Title: Uncharacterized RNA-binding protein C365.04c (SPBC365.04c), Schizosaccharomyces pombe

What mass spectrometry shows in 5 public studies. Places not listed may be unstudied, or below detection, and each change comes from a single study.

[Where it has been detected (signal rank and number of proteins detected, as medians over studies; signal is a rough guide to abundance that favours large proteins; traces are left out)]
cultured cells — #1600 of 3600 (1 study)

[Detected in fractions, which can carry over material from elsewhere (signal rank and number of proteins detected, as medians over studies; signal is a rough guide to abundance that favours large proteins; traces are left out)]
cultured cells, culture medium — #730 of 2800 (1 study)

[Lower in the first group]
thiamine (5 h, slp1 repression) vs 0 h, in fission yeast p41-nmt1:slp1 cells grown in EMM: 1.7x (n=4)
thiamine (6 h, slp1 repression) vs 0 h, in fission yeast p41-nmt1:slp1 cells grown in EMM: 1.6x (n=4)
phosphate-free medium for 4 h vs before starvation, in Schizosaccharomyces pombe whole-cell lysates: 1.7x
phosphate-free medium for 8 h vs before starvation, in Schizosaccharomyces pombe whole-cell lysates: 3.4x
phosphate-free medium for 12 h vs before starvation, in Schizosaccharomyces pombe whole-cell lysates: 4.1x
phosphate-free medium for 24 h vs before starvation, in Schizosaccharomyces pombe whole-cell lysates: 4.1x
phosphate starvation for 12 h vs phosphate-replete medium, in culture medium of Schizosaccharomyces pombe cells grown in defined synthetic medium for 12 h: 1.8x (n=3)

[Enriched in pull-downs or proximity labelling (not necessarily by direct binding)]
Bin3-Protein A pull-down vs untagged control pull-down, in Protein A pull-downs from Schizosaccharomyces pombe cells: quantified only in Bin3 bait (n=2)